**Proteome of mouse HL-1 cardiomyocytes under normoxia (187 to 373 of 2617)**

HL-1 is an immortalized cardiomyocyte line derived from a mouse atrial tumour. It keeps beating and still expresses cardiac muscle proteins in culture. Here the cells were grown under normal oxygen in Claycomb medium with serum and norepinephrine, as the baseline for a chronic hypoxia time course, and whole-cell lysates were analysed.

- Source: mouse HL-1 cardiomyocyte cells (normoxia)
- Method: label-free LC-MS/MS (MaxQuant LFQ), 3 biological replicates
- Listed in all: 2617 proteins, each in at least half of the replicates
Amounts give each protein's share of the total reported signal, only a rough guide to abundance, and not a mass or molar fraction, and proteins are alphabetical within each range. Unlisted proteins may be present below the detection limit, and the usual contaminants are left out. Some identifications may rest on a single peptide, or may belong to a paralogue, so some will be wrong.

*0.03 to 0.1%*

| gene | protein id | protein name |
| --- | --- | --- |
| Aars1 | Q8BGQ7 | Alanine--tRNA ligase, cytoplasmic |
| Abhd16a | Q9Z1Q2 | Phosphatidylserine lipase ABHD16A |
| Actr3/Actr3b | Q99JY9 | Actin-related protein 3 |
| Aimp2 | Q8R3V2 | Aminoacyl tRNA synthase complex-interacting multifunctional protein 2 |
| Ankhd1 | E9Q1M6 | Ankyrin repeat and KH domain containing 1 |
| Anxa4 | P97429 | Annexin A4 |
| Arih1 | Q9Z1K5 | E3 ubiquitin-protein ligase ARIH1 |
| Atic | Q9CWJ9 | Bifunctional purine biosynthesis protein ATIC |
| Atp5f1c | Q91VR2 | ATP synthase F(1) complex subunit gamma, mitochondrial |
| Atp5f1d | Q9D3D9 | ATP synthase F(1) complex subunit delta, mitochondrial |
| Atp5pd | Q9DCX2 | ATP synthase peripheral stalk subunit d, mitochondrial |
| Atp5po | Q9DB20 | ATP synthase peripheral stalk subunit OSCP, mitochondrial |
| Bub3 | Q9WVA3 | Mitotic checkpoint protein BUB3 |
| Calu | Q6XLQ8 | Calumenin |
| Capn2 | O08529 | Calpain-2 catalytic subunit |
| Caprin1 | Q60865 | Caprin-1 |
| Cdk1 | P11440 | Cyclin-dependent kinase 1 |
| Ckap4 | Q8BMK4 | Cytoskeleton-associated protein 4 |
| Cnn2 | Q08093 | Calponin-2 |
| Cnn3 | Q9DAW9 | Calponin-3 |
| Crip2 | Q9DCT8 | Cysteine-rich protein 2 |
| Cs | Q9CZU6 | Citrate synthase, mitochondrial |
| Csrp1 | P97315 | Cysteine and glycine-rich protein 1 |
| Ctsb | P10605 | Cathepsin B |
| Cttn | Q60598 | Src substrate cortactin |
| Cux1 | P53564 | Homeobox protein cut-like 1 |
| Cyb5r3 | Q9DCN2 | NADH-cytochrome b5 reductase 3 |
| Dars1 | Q922B2 | Aspartate--tRNA ligase, cytoplasmic |
| Dbi | P31786 | Acyl-CoA-binding protein |
| Ddx21 | Q9JIK5 | Nucleolar RNA helicase 2 |
| Dhx38 | Q80X98 | Pre-mRNA-splicing factor ATP-dependent RNA helicase PRP16 |
| Dpysl2 | O08553 | Dihydropyrimidinase-related protein 2 |
| Eef1b | O70251 | Elongation factor 1-beta |
| Eif2s1 | Q6ZWX6 | Eukaryotic translation initiation factor 2 subunit 1 |
| Eif3a | P23116 | Eukaryotic translation initiation factor 3 subunit A |
| Eif4a3 | Q91VC3 | Eukaryotic initiation factor 4A-III |
| Eif4b | Q8BGD9 | Eukaryotic translation initiation factor 4B |
| Eprs1 | Q8CGC7 | Bifunctional glutamate/proline--tRNA ligase |
| Erh | P84089 | Enhancer of rudimentary homolog |
| Esd | Q9R0P3 | S-formylglutathione hydrolase |
| Fabp5 | Q05816 | Fatty acid-binding protein 5 |
| Fbl | P35550 | rRNA 2'-O-methyltransferase fibrillarin |
| Fhl1 | P97447 | Four and a half LIM domains protein 1 |
| Fkbp4 | P30416 | Peptidyl-prolyl cis-trans isomerase FKBP4 |
| Fus | P56959 | RNA-binding protein FUS |
| G6pdx/G6pd2/Nf2 | Q00612 | Glucose-6-phosphate 1-dehydrogenase X |
| Gdi2 | Q61598 | Rab GDP dissociation inhibitor beta |
| Ggt7 | Q99JP7 | Glutathione hydrolase 7 |
| Glud1 | P26443 | Glutamate dehydrogenase 1, mitochondrial |
| Gm49804 | A0A3B2W864 | Small ribosomal subunit protein eS10 |
| Gnb2 | P62880 | Guanine nucleotide-binding protein G(I)/G(S)/G(T) subunit beta-2 |
| Got2 | P05202 | Aspartate aminotransferase, mitochondrial |
| Gsto1/Gsto2 | O09131 | Glutathione S-transferase omega-1 |
| Gstp1/Gstp2 | P19157 | Glutathione S-transferase P 1 |
| Hadha | Q8BMS1 | Trifunctional enzyme subunit alpha, mitochondrial |
| Hdac6 | Q9Z2V5 | Protein deacetylase HDAC6 |
| Hdlbp | Q8VDJ3 | Vigilin |
| Hint1 | P70349 | Adenosine 5'-monophosphoramidase HINT1 |
| Hmgb2 | P30681 | High mobility group protein B2 |
| Hnrnpab | Q99020 | Heterogeneous nuclear ribonucleoprotein A/B |
| Hnrnpd | Q60668 | Heterogeneous nuclear ribonucleoprotein D0 |
| Idh2 | P54071 | Isocitrate dehydrogenase [NADP], mitochondrial |
| Ifitm3/Ifitm2 | Q9CQW9 | Interferon-induced transmembrane protein 3 |
| Impdh2 | P24547 | Inosine-5'-monophosphate dehydrogenase 2 |
| Iqgap1 | Q9JKF1 | Ras GTPase-activating-like protein IQGAP1 |
| Itgb1 | P09055 | Integrin beta-1 |
| Khsrp | Q3U0V1 | Far upstream element-binding protein 2 |
| Lasp1 | Q61792 | LIM and SH3 domain protein 1 |
| Lmnb1 | P14733 | Lamin-B1 |
| Lpp | Q8BFW7 | Lipoma-preferred partner homolog |
| Lrp1/Lrp6/Lrp5 | Q91ZX7 | Prolow-density lipoprotein receptor-related protein 1 |
| Map4 | P27546 | Microtubule-associated protein 4 |
| Matr3 | Q8K310 | Matrin-3 |
| Mcm6 | P97311 | DNA replication licensing factor MCM6 |
| Mdh1 | P14152 | Malate dehydrogenase, cytoplasmic |
| Mrpl40 | Q9Z2Q5 | Large ribosomal subunit protein mL40 |
| Mtap | Q9CQ65 | S-methyl-5'-thioadenosine phosphorylase |
| Mthfd1 | Q922D8 | C-1-tetrahydrofolate synthase, cytoplasmic |
| Mthfd1l | Q3V3R1 | Monofunctional C1-tetrahydrofolate synthase, mitochondrial |
| Naca | Q60817 | Nascent polypeptide-associated complex subunit alpha |
| Nars1 | Q8BP47 | Asparagine--tRNA ligase, cytoplasmic |
| Nefl | P08551 | Neurofilament light polypeptide |
| Nefm/Ina/Nefh | P08553 | Neurofilament medium polypeptide |
| P4ha1 | Q60715 | Prolyl 4-hydroxylase subunit alpha-1 |
| Paics | Q9DCL9 | Bifunctional phosphoribosylaminoimidazole carboxylase/phosphoribosylaminoimidazole succinocarboxamide synthetase |
| Pcbp1 | P60335 | Poly(rC)-binding protein 1 |
| Pcna | P17918 | Proliferating cell nuclear antigen |
| Pdia4 | P08003 | Protein disulfide-isomerase A4 |
| Pdia6 | Q922R8 | Protein disulfide-isomerase A6 |
| Pdlim1 | O70400 | PDZ and LIM domain protein 1 |
| Pgd | Q9DCD0 | 6-phosphogluconate dehydrogenase, decarboxylating |
| Phb1 | P67778 | Prohibitin 1 |
| Phb2 | O35129 | Prohibitin-2 |
| Pls3/Lcp1/Pls1 | Q99K51 | Plastin-3 |
| Ppa1 | Q9D819 | Inorganic pyrophosphatase |
| Ppib | P24369 | Peptidyl-prolyl cis-trans isomerase B |
| Ppp1ca | P62137 | Serine/threonine-protein phosphatase PP1-alpha catalytic subunit |
| Ppp2r1a | Q76MZ3 | Serine/threonine-protein phosphatase 2A 65 kDa regulatory subunit A alpha isoform |
| Prdx2 | Q61171 | Peroxiredoxin-2 |
| Prdx5 | P99029 | Peroxiredoxin-5, mitochondrial |
| Prdx6 | O08709 | Peroxiredoxin-6 |
| Prep | Q9QUR6 | Prolyl endopeptidase |
| Prpf19 | Q99KP6 | Pre-mRNA-processing factor 19 |
| Psat1 | Q99K85 | Phosphoserine aminotransferase |
| Psmb5 | O55234 | Proteasome subunit beta type-5 |
| Psmb6 | Q60692 | Proteasome subunit beta type-6 |
| Psmc2 | P46471 | 26S proteasome regulatory subunit 7 |
| Psmc3 | O88685 | 26S proteasome regulatory subunit 6A |
| Psmc5 | P62196 | 26S proteasome regulatory subunit 8 |
| Psmc6 | P62334 | 26S proteasome regulatory subunit 10B |
| Psmd11 | Q8BG32 | 26S proteasome non-ATPase regulatory subunit 11 |
| Psmd2 | Q8VDM4 | 26S proteasome non-ATPase regulatory subunit 2 |
| Ptms | Q9D0J8 | Parathymosin |
| Rac1/Rac2/Rac3 | P63001 | Ras-related C3 botulinum toxin substrate 1 |
| Rad23b | P54728 | UV excision repair protein RAD23 homolog B |
| Ranbp1 | P34022 | Ran-specific GTPase-activating protein |
| Rars1 | Q9D0I9 | Arginine--tRNA ligase, cytoplasmic |
| Rbm3 | O89086 | RNA-binding protein 3 |
| Rbmx | Q9WV02 | RNA-binding motif protein, X chromosome |
| Rcc2 | Q8BK67 | Protein RCC2 |
| Rhoa | Q9QUI0 | Transforming protein RhoA |
| Rnf213 | E9Q555 | E3 ubiquitin-protein ligase RNF213 |
| Rpl10a | P53026 | Large ribosomal subunit protein uL1 |
| Rpl11 | Q9CXW4 | Large ribosomal subunit protein uL5 |
| Rpl14 | Q9CR57 | Large ribosomal subunit protein eL14 |
| Rpl15 | Q9CZM2 | Large ribosomal subunit protein eL15 |
| Rpl17 | Q9CPR4 | Large ribosomal subunit protein uL22 |
| Rpl18a | P62717 | Large ribosomal subunit protein eL20 |
| Rpl21 | O09167 | Large ribosomal subunit protein eL21 |
| Rpl22 | P67984 | Large ribosomal subunit protein eL22 |
| Rpl23 | P62830 | Large ribosomal subunit protein uL14 |
| Rpl26 | P61255 | Large ribosomal subunit protein uL24 |
| Rpl27a | P14115 | Large ribosomal subunit protein uL15 |
| Rpl30 | P62889 | Large ribosomal subunit protein eL30 |
| Rpl35a | O55142 | Large ribosomal subunit protein eL33 |
| Rpl37a | P61514 | Large ribosomal subunit protein eL43 |
| Rpl38 | Q9JJI8 | Large ribosomal subunit protein eL38 |
| Rplp1 | P47955 | Large ribosomal subunit protein P1 |
| Rps10 | P63325 | Small ribosomal subunit protein eS10 |
| Rps15 | P62843 | Small ribosomal subunit protein uS19 |
| Rps16 | P14131 | Small ribosomal subunit protein uS9 |
| Rps17 | P63276 | Small ribosomal subunit protein eS17 |
| Rps25 | P62852 | Small ribosomal subunit protein eS25 |
| Rps26 | P62855 | Small ribosomal subunit protein eS26 |
| Rps27 | Q6ZWU9 | Small ribosomal subunit protein eS27 |
| Rps28 | P62858 | Small ribosomal subunit protein eS28 |
| Rps9 | Q6ZWN5 | Small ribosomal subunit protein uS4 |
| Rrbp1 | Q99PL5 | Ribosome-binding protein 1 |
| S100a6 | P14069 | Protein S100-A6 |
| Sdha | Q8K2B3 | Succinate dehydrogenase [ubiquinone] flavoprotein subunit, mitochondrial |
| Sec24b | Q80ZX0 | SEC24 homolog B, COPII coat complex component |
| Septin2 | P42208 | Septin-2 |
| Septin5 | Q9Z2Q6 | Septin-5 |
| Septin9/Ltv1 | Q80UG5 | Septin-9 |
| Serbp1 | Q9CY58 | SERPINE1 mRNA-binding protein 1 |
| Set | Q9EQU5 | Protein SET |
| Sfn | O70456 | 14-3-3 protein sigma |
| Slc25a3 | Q8VEM8 | Solute carrier family 25 member 3 |
| Slc25a5 | P51881 | ADP/ATP translocase 2 |
| Smarcb1 | Q9Z0H3 | SWI/SNF-related matrix-associated actin-dependent regulator of chromatin subfamily B member 1 |
| Snrpd3 | P62320 | Small nuclear ribonucleoprotein Sm D3 |
| Sptbn1 | Q62261 | Spectrin beta chain, non-erythrocytic 1 |
| Srsf1 | Q6PDM2 | Serine/arginine-rich splicing factor 1 |
| Srsf2 | Q62093 | Serine/arginine-rich splicing factor 2 |
| Stat1 | P42225 | Signal transducer and activator of transcription 1 |
| Syncrip | Q7TMK9 | Heterogeneous nuclear ribonucleoprotein Q |
| Taldo1 | Q93092 | Transaldolase |
| Tardbp | Q921F2 | TAR DNA-binding protein 43 |
| Tkt | P40142 | Transketolase |
| Tmed2 | Q9R0Q3 | Transmembrane emp24 domain-containing protein 2 |
| Tmpo | Q61033 | Lamina-associated polypeptide 2, isoforms alpha/zeta |
| Trim28 | Q62318 | Transcription intermediary factor 1-beta |
| Trip6 | Q9Z1Y4 | Thyroid receptor-interacting protein 6 |
| Tubb2b | Q9CWF2 | Tubulin beta-2B chain |
| Tubb6 | Q922F4 | Tubulin beta-6 chain |
| Txndc5 | Q91W90 | Thioredoxin domain-containing protein 5 |
| Txnl1 | Q8CDN6 | Thioredoxin-like protein 1 |
| Ubxn7 | Q6P5G6 | UBX domain-containing protein 7 |
| Uqcrc1 | Q9CZ13 | Cytochrome b-c1 complex subunit 1, mitochondrial |
| Uso1 | Q9Z1Z0 | General vesicular transport factor p115 |
| Vat1 | Q62465 | Synaptic vesicle membrane protein VAT-1 homolog |
| Vdac1 | Q60932 | Non-selective voltage-gated ion channel VDAC1 |
| Vdac2 | Q60930 | Non-selective voltage-gated ion channel VDAC2 |
| Ybx1/Ybx2 | P62960 | Y-box-binding protein 1 |
| Ybx3 | Q9JKB3 | Y-box-binding protein 3 |
| Ywhaq | P68254 | 14-3-3 protein theta |
| Zyx | Q62523 | Zyxin |